## FAD

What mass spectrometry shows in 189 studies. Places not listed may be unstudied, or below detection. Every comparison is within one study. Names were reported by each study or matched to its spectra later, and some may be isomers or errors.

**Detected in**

- liver (Mus musculus) | 16 studies
- infected red blood cells (Plasmodium falciparum with Homo sapiens) | 12 studies
- heart (Mus musculus) | 9 studies
- blood plasma (Mus musculus) | 7 studies
- kidney (Mus musculus) | 6 studies
- blood plasma (Homo sapiens) | 5 studies
- lung (Mus musculus) | 5 studies
- K562 cells (Homo sapiens) | 4 studies
- blood serum (Mus musculus) | 4 studies
- gastrocnemius muscle (Mus musculus) | 4 studies
- cultured cells (Escherichia coli) | 3 studies
- liver (Homo sapiens) | 3 studies
- brain (Mus musculus) | 3 studies
- quadriceps muscle (Mus musculus) | 3 studies
- cecal contents (Mus musculus) | 3 studies
- skeletal muscle (Bos taurus) | 2 studies
- pancreas (Homo sapiens) | 2 studies
- fibroblasts (Homo sapiens) | 2 studies
- U2OS cells (Homo sapiens) | 2 studies
- MDA-MB-231 cells (Homo sapiens) | 2 studies
- lung fibroblasts (Mus musculus) | 2 studies
- RAW264.7 cells (Mus musculus) | 2 studies
- skeletal muscle (Mus musculus) | 2 studies
- cecum (Mus musculus) | 2 studies
- retina (Mus musculus) | 2 studies
- frontal cortex (Mus musculus) | 2 studies
- cortex (Mus musculus) | 2 studies
- hippocampus (Mus musculus) | 2 studies
- liver (Rattus norvegicus) | 2 studies
- hippocampus (Rattus norvegicus) | 2 studies
- right ventricle (Rattus norvegicus) | 2 studies
- lung (Rattus norvegicus) | 2 studies
- cultured cells (Saccharomyces cerevisiae) | 2 studies
- sea ice (microbial community) | 2 studies
- whole body (Apis mellifera) | 1 study
- whole animal (Caenorhabditis elegans) | 1 study
- L1 larva (Caenorhabditis elegans) | 1 study
- MDCK cells (Canis lupus familiaris) | 1 study
- larva (Danio rerio) | 1 study
- embryo (Danio rerio) | 1 study
- liver (Danio rerio) | 1 study
- biofilm (Escherichia coli) | 1 study
- cultured cells (Fusobacterium nucleatum) | 1 study
- scalp (Homo sapiens) | 1 study
- glioma cells (Homo sapiens) | 1 study
- small airway epithelial cells (Homo sapiens) | 1 study
- small airway epithelial cells (Homo sapiens with Human metapneumovirus) | 1 study
- small airway epithelial cells (Homo sapiens with Human respiratory syncytial virus) | 1 study
- lung fibroblasts (Homo sapiens) | 1 study
- keratinocytes (Homo sapiens) | 1 study
- melanoma cells (Homo sapiens) | 1 study
- sputum (Homo sapiens) | 1 study
- pluripotent stem cells (Homo sapiens) | 1 study
- induced neurons (Homo sapiens) | 1 study
- HTR-8/SVneo cells (Homo sapiens) | 1 study
- blood platelets (Homo sapiens) | 1 study
- urine (Homo sapiens) | 1 study
- HT-1080 cells (Homo sapiens) | 1 study
- xenograft tumor (Homo sapiens with Mus musculus) | 1 study
- HaCaT cells (Homo sapiens) | 1 study
- HK-2 cells (Homo sapiens) | 1 study
- 786-O cells (Homo sapiens) | 1 study
- 786-M1A cells (Homo sapiens) | 1 study
- 786-M2A cells (Homo sapiens) | 1 study
- fallopian tube epithelial cells (Homo sapiens) | 1 study
- ovarian cancer cells (Homo sapiens) | 1 study
- left ventricle (Homo sapiens) | 1 study
- A549 cells (Homo sapiens) | 1 study
- A549 cells (Homo sapiens with Rickettsia parkeri) | 1 study
- amniotic fluid (Homo sapiens) | 1 study
- multiple myeloma cells (Homo sapiens) | 1 study
- blood serum (Homo sapiens) | 1 study
- colorectal cancer cells (Homo sapiens) | 1 study
- red blood cells (Homo sapiens) | 1 study
- KURAMOCHI cells (Homo sapiens) | 1 study
- cortical organoids (Homo sapiens) | 1 study
- primary tumor (Homo sapiens) | 1 study
- metastatic tumor (Homo sapiens) | 1 study
- BT-474 cells (Homo sapiens) | 1 study
- CAL-120 cells (Homo sapiens) | 1 study
- HCC1806 cells (Homo sapiens) | 1 study
- Hs 578T cells (Homo sapiens) | 1 study
- MCF7 cells (Homo sapiens) | 1 study
- MDA-MB-468 cells (Homo sapiens) | 1 study
- SUM159PT cells (Homo sapiens) | 1 study
- pulmonary artery smooth muscle cells (Homo sapiens) | 1 study
- lymphoblastoid cells (Homo sapiens) | 1 study
- iPSC-derived cardiomyocytes (Homo sapiens) | 1 study
- MIA PaCa-2 cells (Homo sapiens) | 1 study
- CAR-T cells (Homo sapiens) | 1 study
- SEM cells (Homo sapiens) | 1 study
- IMR-90 cells (Homo sapiens) | 1 study
- A-498 cells (Homo sapiens) | 1 study
- UMRC-2 cells (Homo sapiens) | 1 study
- UMRC-6 cells (Homo sapiens) | 1 study
- clear cell renal cell carcinoma (Homo sapiens) | 1 study
- kidney (Homo sapiens) | 1 study
- HEK293 cells (Homo sapiens) | 1 study
- cerebral cortex (Homo sapiens) | 1 study
- neural progenitor cells (Homo sapiens) | 1 study
- 143B cells (Homo sapiens) | 1 study
- 143B cells (Homo sapiens with Saccharomyces cerevisiae) | 1 study
- NALM-6 cells (Homo sapiens) | 1 study
- PC-3 cells (Homo sapiens) | 1 study
- SEM cells from CNS (Homo sapiens) | 1 study
- cecal contents (Mesocricetus auratus) | 1 study
- fibroblasts (Mus musculus) | 1 study
- hindbrain (Mus musculus) | 1 study
- NIH-3T3 cells (Mus musculus) | 1 study
- RAW264.7 cells (Mus musculus with murine norovirus 1) | 1 study
- kidney cortex (Mus musculus) | 1 study
- feces (Mus musculus) | 1 study
- soft tissue sarcoma (Mus musculus) | 1 study
- intestinal organoids (Mus musculus) | 1 study
- blood plasma (Mus musculus with Plasmodium chabaudi) | 1 study
- brown adipose tissue (Mus musculus) | 1 study
- stress erythroid progenitors (Mus musculus) | 1 study
- skeletal muscle (tibialis anterior) (Mus musculus) | 1 study
- skeletal muscle (upper arm) (Mus musculus) | 1 study
- 4T1 cells (Mus musculus) | 1 study
- hematopoietic stem and progenitor cells (Mus musculus) | 1 study
- tumor-infiltrating neutrophils (Mus musculus) | 1 study
- cecum (Mus musculus with microbial community) | 1 study
- intestinal epithelial cells (Mus musculus) | 1 study
- Fh1fl/fl cells (Mus musculus) | 1 study
- Fh1-/- cells (Mus musculus) | 1 study
- kidney epithelial cells (Mus musculus) | 1 study
- mesenchymal stem cells (Mus musculus) | 1 study
- spleen B cells (Mus musculus) | 1 study
- CD8+ T cells (Mus musculus) | 1 study
- macrophages (Mus musculus) | 1 study
- cultured kidney cells (Mus musculus) | 1 study
- HY19636 cells (Mus musculus) | 1 study
- MEL cells (Mus musculus) | 1 study
- bone marrow-derived macrophages (Mus musculus) | 1 study
- small intestine (Mus musculus) | 1 study
- embryonic liver (Mus musculus) | 1 study
- colon mucosa (Mus musculus) | 1 study
- extraocular muscle (Mus musculus) | 1 study
- bladder (Mus musculus) | 1 study
- pancreas (Mus musculus) | 1 study
- spleen (Mus musculus) | 1 study
- thymus (Mus musculus) | 1 study
- tongue (Mus musculus) | 1 study
- stomach contents (Mus musculus) | 1 study
- proximal small intestine contents (Mus musculus) | 1 study
- mid small intestine contents (Mus musculus) | 1 study
- distal small intestine contents (Mus musculus) | 1 study
- colon contents (Mus musculus) | 1 study
- extensor digitorum longus muscle (Mus musculus) | 1 study
- soleus muscle (Mus musculus) | 1 study
- lung tumor-derived cell lines (Mus musculus) | 1 study
- MPNST cell lines (Mus musculus) | 1 study
- 3T3-L1 cells (Mus musculus) | 1 study
- astrocytes (Mus musculus) | 1 study
- small cell lung cancer cells (Mus musculus) | 1 study
- T cells (Mus musculus) | 1 study
- colon (Mus musculus) | 1 study
- cultured cells (Nitzschia lecointei) | 1 study
- endothelial cells (Ovis aries) | 1 study
- cultured cells (Plasmodium falciparum) | 1 study
- infected red blood cells (Plasmodium falciparum) | 1 study
- cultured cells (Porphyromonas gingivalis) | 1 study
- retina (Rattus norvegicus) | 1 study
- gastrocnemius muscle (Rattus norvegicus) | 1 study
- heart (Rattus norvegicus) | 1 study
- kidney (Rattus norvegicus) | 1 study
- brown adipose tissue (Rattus norvegicus) | 1 study
- white adipose tissue (Rattus norvegicus) | 1 study
- cerebral cortex (Rattus norvegicus) | 1 study
- right atrium (Rattus norvegicus) | 1 study
- blood plasma (Rattus norvegicus) | 1 study
- cultured cells (Synechococcus elongatus) | 1 study
- cultured cells (Trypanosoma brucei brucei) | 1 study
- tadpole (Xenopus tropicalis) | 1 study
- tail (Xenopus tropicalis) | 1 study
- whole tadpole (Xenopus tropicalis) | 1 study
- gut (microbial community with Mus musculus) | 1 study
- seawater (microbial community) | 1 study
- lake water column (microbial community) | 1 study

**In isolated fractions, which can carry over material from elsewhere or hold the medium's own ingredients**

- BT-474 cells, culture medium (Homo sapiens) | 1 study
- heart interstitial fluid, interstitial fluid (Mus musculus) | 1 study
- kidney interstitial fluid, interstitial fluid (Mus musculus) | 1 study
- liver interstitial fluid, interstitial fluid (Mus musculus) | 1 study
- mesenchymal stem cells, cytosol (Mus musculus) | 1 study
- mesenchymal stem cells, mitochondria (Mus musculus) | 1 study

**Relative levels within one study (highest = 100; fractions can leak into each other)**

- Mus musculus: liver 100, heart 98, kidney 93, lung 20
- Mus musculus: liver interstitial fluid interstitial fluid 100, kidney interstitial fluid interstitial fluid 22, heart interstitial fluid interstitial fluid 11, lung interstitial fluid interstitial fluid 1

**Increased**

- day 7 of differentiation vs day 0, control siRNA — mouse 3T3-L1 cells — 1.5-fold (n=3)
- 786-M2A ccRCC cells vs HK2 renal epithelial cells — human 786-M2A clear cell renal carcinoma metastatic cells cultured in Plasmax with 2.5% FBS vs human HK2 renal proximal tubule epithelial cells cultured in Plasmax with 2.5% FBS — 2.2-fold (n=12)
- 786-O ccRCC cells vs HK2 renal epithelial cells — human 786-O clear cell renal carcinoma cells cultured in Plasmax with 2.5% FBS vs human HK2 renal proximal tubule epithelial cells cultured in Plasmax with 2.5% FBS — 2.1-fold (n=12)
- mild COVID-19 vs SARS-CoV-2 negative — serum of patients tested for SARS-CoV-2 — 2.6-fold (n=17)
- post-stroke depression model vs sham operation — brain cortex of rats — 2.5-fold (n=6)
- intestinal epithelium-specific TIGAR knockout vs wild type, both with DSS — colon tissue of TIGAR-floxed mice — 1.8-fold (n=3)
- P. falciparum-infected vs uninfected red blood cells, both untreated — magnetically purified Plasmodium falciparum 3D7 trophozoite-infected human red blood cells vs uninfected human red blood cells — 5-fold (n=3, technical repeats)
- 100 nM folic acid for 8 days vs 2,000 nM folic acid — human K562 cells — 1.8-fold (n=3)
- 100 nM vs 2000 nM folic acid, both with vehicle — mouse erythroleukemia (MEL) cells — 1.7-fold (n=4)

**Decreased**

- 1 µM rotenone vs untreated (24 h) — human BT-474 breast cancer cells — 1.7-fold (n=3)
- 2 µM rotenone vs untreated (24 h) — human BT-474 breast cancer cells — 1.6-fold (n=3)
- 5 µM rotenone vs untreated (24 h) — human BT-474 breast cancer cells — 1.6-fold (n=3)
- 20 µM rotenone vs untreated (24 h) — human BT-474 breast cancer cells — 1.7-fold (n=3)
- 40 µM rotenone vs untreated (24 h) — human BT-474 breast cancer cells — 1.8-fold (n=3)
- 40 uM Fasnall vs untreated — human BT-474 breast cancer cells (intracellular metabolites) — 1.5-fold (n=3)
- 36 °C vs 22 °C ambient temperature for 7 days — cecal contents of mice — 1.5-fold (n=10)
- amoxicillin vs vehicle — luminal contents of the cecum of C57BL/6 mice — 5.2-fold (n=6)
- amoxicillin vs vehicle — luminal contents of the colon of C57BL/6 mice — 5.3-fold (n=5)
- 4 °C vs -1 °C, at salinity 32 — axenic cultures of the Antarctic sea-ice diatom Nitzschia lecointei — 1.7-fold (n=3)
- 15 h after SAM withdrawal vs 0 h — SAM1 SAM2 double-knockout Saccharomyces cerevisiae cells (CEN.PK) — 2.4-fold (n=3)
- hypoxia (2% O2) vs normoxia (21% O2) — human HCT-116 colorectal cancer cells, aqueous-phase metabolite extract — 2.2-fold (n=10)
- ischemia-reperfusion injury vs sham — kidney of adult male C57BL/6 mice — 5.4-fold (n=4)
- olaparib-resistant (T320) vs drug-naive parental, both off drug — human Kuramochi ovarian cancer cells adapted to 320 uM olaparib vs human Kuramochi ovarian cancer cells, drug-naive parental — 1.7-fold (n=3)
- amoxicillin vs vehicle — luminal contents of the stomach of C57BL/6 mice — 9.3-fold (n=6)
- E8I-Cre ATF4 transgene expression vs no-Cre control — CD3/CD28-activated OT-1 T cells from mouse splenocytes — 2.7-fold (n=4)
- last week before death vs more than 12 weeks before death — urine of patients with lung cancer — 1.7-fold (n=26)

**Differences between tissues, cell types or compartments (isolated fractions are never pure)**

- liver vs heart interstitial fluid — Mus musculus interstitial fluid — 6-fold higher (n=8)
- lung vs heart — Mus musculus — 4.8-fold lower (n=7)
- lung vs heart interstitial fluid — Mus musculus interstitial fluid — 6-fold lower (n=8)